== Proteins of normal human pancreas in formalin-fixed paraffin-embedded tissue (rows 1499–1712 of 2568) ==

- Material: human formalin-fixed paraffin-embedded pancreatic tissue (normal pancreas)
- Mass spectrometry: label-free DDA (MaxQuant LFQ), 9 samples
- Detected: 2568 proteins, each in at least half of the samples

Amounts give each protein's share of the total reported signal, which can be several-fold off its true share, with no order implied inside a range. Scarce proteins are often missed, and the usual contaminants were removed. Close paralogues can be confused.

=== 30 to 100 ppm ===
- ACADL – Long-chain specific acyl-CoA dehydrogenase, mitochondrial
- ACAT2 – Acetyl-CoA acetyltransferase, cytosolic
- ACIN1 – Apoptotic chromatin condensation inducer in the nucleus
- ACSL1 – Long-chain-fatty-acid--CoA ligase 1
- ADD3 – Gamma-adducin
- ADPRS – ADP-ribosylhydrolase ARH3
- AFDN – Afadin
- AGA – N(4)-(beta-N-acetylglucosaminyl)-L-asparaginase
- AIMP2 – Aminoacyl tRNA synthase complex-interacting multifunctional protein 2
- ALG1 – Chitobiosyldiphosphodolichol beta-mannosyltransferase
- AMBP – Protein AMBP
- ANK3 – Ankyrin-3
- ANP32B – Acidic leucine-rich nuclear phosphoprotein 32 family member B
- AP1M1 – AP-1 complex subunit mu-1
- APOB – Apolipoprotein B-100
- APOOL – MICOS complex subunit MIC27
- ARHGDIB – Rho GDP-dissociation inhibitor 2
- ARSA – Arylsulfatase A
- ATP2A3 – Sarcoplasmic/endoplasmic reticulum calcium ATPase 3
- ATP5F1EP2/ATP5F1E – ATP synthase subunit epsilon-like protein, mitochondrial
- ATP6V1C1 – V-type proton ATPase subunit C 1
- B7Z8Y3 – Double-stranded RNA-specific adenosine deaminase
- BCS1L – Mitochondrial chaperone BCS1
- BTF3 – Transcription factor BTF3
- CAV1 – Caveolin-1
- CBX5 – Chromobox protein homolog 5
- CCDC124 – Coiled-coil domain-containing protein 124
- CD63 – CD63 antigen
- CDC5L – Cell division cycle 5-like protein
- CDIPT – CDP-diacylglycerol--inositol 3-phosphatidyltransferase
- CFTR – Cystic fibrosis transmembrane conductance regulator
- CHMP4B – Charged multivesicular body protein 4b
- CHTOP – Chromatin target of PRMT1 protein
- CNN1 – Calponin-1
- CNOT1 – CCR4-NOT transcription complex subunit 1
- COBLL1 – Cordon-bleu protein-like 1
- COPS3 – COP9 signalosome complex subunit 3
- COPS7A – COP9 signalosome complex subunit 7a
- COPS8 – COP9 signalosome complex subunit 8
- CRKL – Crk-like protein
- CRYAB – Alpha-crystallin B chain
- CSDE1 – Cold shock domain-containing protein E1
- CSNK2B – Casein kinase II subunit beta
- CUL3 – Cullin-3
- CUL4B – Cullin-4B
- CYB5B – Cytochrome b5 type B
- CYRIB – CYFIP-related Rac1 interactor B
- DAG1 – Dystroglycan 1
- DDX46 – Probable ATP-dependent RNA helicase DDX46
- DEK – Protein DEK
- DHRS1 – Dehydrogenase/reductase SDR family member 1
- DNAJA1 – DnaJ homolog subfamily A member 1
- DNAJC11 – DnaJ homolog subfamily C member 11
- DNM1 – Dynamin-1
- EEA1 – Early endosome antigen 1
- EEFSEC – Selenocysteine-specific elongation factor
- EIF2B1 – Translation initiation factor eIF2B subunit alpha
- EIF2B3 – Translation initiation factor eIF2B subunit gamma
- ELOB – Elongin-B
- ENOPH1 – Enolase-phosphatase E1
- EPB41L1 – Band 4.1-like protein 1
- ERH – Enhancer of rudimentary homolog
- F2 – Prothrombin
- FABP4 – Fatty acid-binding protein, adipocyte
- FAM3C – Protein FAM3C
- FDPS – Farnesyl pyrophosphate synthase
- FERMT2 – Fermitin family homolog 2
- FLOT1 – Flotillin-1
- GALM – Galactose mutarotase
- GCA – Grancalcin
- GLRX3 – Glutaredoxin-3
- GMFB – Glia maturation factor beta
- GNG12 – Guanine nucleotide-binding protein G(I)/G(S)/G(O) subunit gamma-12
- GNPDA1 – Glucosamine-6-phosphate deaminase 1
- GOLGA3 – Golgin subfamily A member 3
- GOLGB1 – Golgin subfamily B member 1
- GPX3 – Glutathione peroxidase 3
- H2BC1 – Histone H2B type 1-A
- H3C15 – Histone H3.2
- HAAO – 3-hydroxyanthranilate 3,4-dioxygenase
- HCFC1 – Host cell factor 1
- HDAC2 – Histone deacetylase 2
- HDHD2 – Haloacid dehalogenase-like hydrolase domain-containing protein 2
- HEBP2 – Heme-binding protein 2
- HMOX2 – Heme oxygenase 2
- HSP90AB2P – Putative heat shock protein HSP 90-beta 2
- IBA57 – Iron-sulfur cluster assembly factor IBA57, mitochondrial
- IGHG4 – Immunoglobulin heavy constant gamma 4
- IPO4 – Importin-4
- ITIH2 – Inter-alpha-trypsin inhibitor heavy chain H2
- KGD4 – Alpha-ketoglutarate dehydrogenase component 4
- KNG1 – Kininogen-1
- KNS2 – Kinesin light chain 1
- LAMA2 – Laminin subunit alpha-2
- LAMB2 – Laminin subunit beta-2
- LAMP2 – Lysosome-associated membrane glycoprotein 2
- LHPP – Phospholysine phosphohistidine inorganic pyrophosphate phosphatase
- LRRFIP1 – Leucine-rich repeat flightless-interacting protein 1
- LSM4 – U6 snRNA-associated Sm-like protein LSm4
- MAN2A1 – Alpha-mannosidase 2
- MAN2C1 – Alpha-mannosidase 2C1
- MAP1S – Microtubule-associated protein 1S
- METAP2 – Methionine aminopeptidase 2
- MLYCD – Malonyl-CoA decarboxylase, mitochondrial
- MPC2 – Mitochondrial pyruvate carrier 2
- MTX2 – Metaxin-2
- MUC1 – Mucin-1
- MYH10 – Myosin-10
- MYO6 – Unconventional myosin-VI
- NAPRT – Nicotinate phosphoribosyltransferase
- NDUFB5 – NADH dehydrogenase [ubiquinone] 1 beta subcomplex subunit 5, mitochondrial
- NDUFC2/NDUFC2-KCTD14 – NADH dehydrogenase [ubiquinone] 1 subunit C2
- NDUFV3 – NADH dehydrogenase [ubiquinone] flavoprotein 3, mitochondrial
- NIF3L1 – NIF3-like protein 1
- NPLOC4 – Nuclear protein localization protein 4 homolog
- NUCB1 – Nucleobindin-1
- NUDT4B/NUDT4 – Diphosphoinositol polyphosphate phosphohydrolase NUDT4B
- NUDT5 – ADP-sugar pyrophosphatase
- NUP155 – Nuclear pore complex protein Nup155
- NUP205 – Nuclear pore complex protein Nup205
- ORM2 – Alpha-1-acid glycoprotein 2
- OSGEP – tRNA N6-adenosine threonylcarbamoyltransferase
- PAK2 – Serine/threonine-protein kinase PAK 2
- PARVA – Alpha-parvin
- PAXX – Protein PAXX
- PC – Pyruvate carboxylase, mitochondrial
- PFAS – Phosphoribosylformylglycinamidine synthase
- PFDN6 – Prefoldin subunit 6
- PITHD1 – PITH domain-containing protein 1
- PITPNA – Phosphatidylinositol transfer protein alpha isoform
- PITPNB – Phosphatidylinositol transfer protein beta isoform
- PLP2 – Proteolipid protein 2
- PLS1 – Plastin-1
- PML – Protein PML
- PNN – Pinin
- POGLUT3 – Protein O-glucosyltransferase 3
- PPCS – Phosphopantothenate--cysteine ligase
- PPIL1 – Peptidyl-prolyl cis-trans isomerase-like 1
- PPP3CA – Protein phosphatase 3 catalytic subunit alpha
- PPP5C – Serine/threonine-protein phosphatase 5
- PRKAA1 – 5'-AMP-activated protein kinase catalytic subunit alpha-1
- PRKAG1 – 5'-AMP-activated protein kinase subunit gamma-1
- PRXL2A – Peroxiredoxin-like 2A
- PSMB8 – Proteasome subunit beta type-8
- PSPC1 – Paraspeckle component 1
- PTGR1 – Prostaglandin reductase 1
- PTPN23 – Tyrosine-protein phosphatase non-receptor type 23
- PURB – Transcriptional regulator protein Pur-beta
- RAB8A – Ras-related protein Rab-8A
- RABL6 – Rab-like protein 6
- RALA – Ras-related protein Ral-A
- RANBP2 – E3 SUMO-protein ligase RanBP2
- RBBP4 – Histone-binding protein RBBP4
- RBM39 – RNA-binding protein 39
- RBM47 – RNA-binding protein 47
- RCC1 – Regulator of chromosome condensation
- RIDA – 2-iminobutanoate/2-iminopropanoate deaminase
- RNPS1 – RNA-binding protein with serine-rich domain 1
- RPL3L – Ribosomal protein uL3-like
- RPS6KA3 – Ribosomal protein S6 kinase alpha-3
- RRAS – Ras-related protein R-Ras
- RTCA – RNA 3'-terminal phosphate cyclase
- S100A10 – Protein S100-A10
- SAE1 – SUMO-activating enzyme subunit 1
- SCAMP2 – Secretory carrier-associated membrane protein 2
- SCRN2 – Secernin-2
- SDR39U1 – Epimerase family protein SDR39U1
- SELENOH – Selenoprotein H
- SH3GLB2 – Endophilin-B2
- SHPK – Sedoheptulokinase
- SLC33A1 – Acetyl-coenzyme A transporter 1
- SMARCC2 – SWI/SNF complex subunit SMARCC2
- SMC3 – Structural maintenance of chromosomes protein 3
- SMU1 – WD40 repeat-containing protein SMU1
- SNRPA1 – U2 small nuclear ribonucleoprotein A'
- SNRPE – Small nuclear ribonucleoprotein E
- SNX1 – Sorting nexin-1
- SNX12 – Sorting nexin-12
- SNX5 – Sorting nexin-5
- SNX6 – Sorting nexin-6
- SPAG9 – C-Jun-amino-terminal kinase-interacting protein 4
- SPRYD4 – SPRY domain-containing protein 4
- SRC – Proto-oncogene tyrosine-protein kinase Src
- SRP19 – Signal recognition particle 19 kDa protein
- SRRT – Serrate RNA effector molecule homolog
- SRSF9 – Serine/arginine-rich splicing factor 9
- STARD10 – START domain-containing protein 10
- STAT1 – Signal transducer and activator of transcription 1-alpha/beta
- STIM1 – Stromal interaction molecule 1
- STX5 – Syntaxin-5
- SUMF2 – Inactive C-alpha-formylglycine-generating enzyme 2
- SYVN1 – E3 ubiquitin-protein ligase synoviolin
- THEM6 – Protein THEM6
- TIMM44 – Mitochondrial import inner membrane translocase subunit TIM44
- TIMM9 – Mitochondrial import inner membrane translocase subunit Tim9
- TMED5 – Transmembrane emp24 domain-containing protein 5
- TMOD3 – Tropomodulin-3
- TNKS1BP1 – 182 kDa tankyrase-1-binding protein
- TPP2 – Tripeptidyl-peptidase 2
- TUBB3 – Tubulin beta-3 chain
- TWF2 – Twinfilin-2
- TYMP – Thymidine phosphorylase
- UBE2K – Ubiquitin-conjugating enzyme E2 K
- UBE2M – NEDD8-conjugating enzyme Ubc12
- UMPS – Uridine 5'-monophosphate synthase
- UNC45A – Protein unc-45 homolog A
- UQCR10 – Cytochrome b-c1 complex subunit 9
- VAMP3 – Vesicle-associated membrane protein 3
- VAMP8 – Vesicle-associated membrane protein 8
- VBP1 – Prefoldin subunit 3
- VPS13C – Intermembrane lipid transfer protein VPS13C
- VPS36 – Vacuolar protein-sorting-associated protein 36
- VWA1 – von Willebrand factor A domain-containing protein 1
- VWA5A – von Willebrand factor A domain-containing protein 5A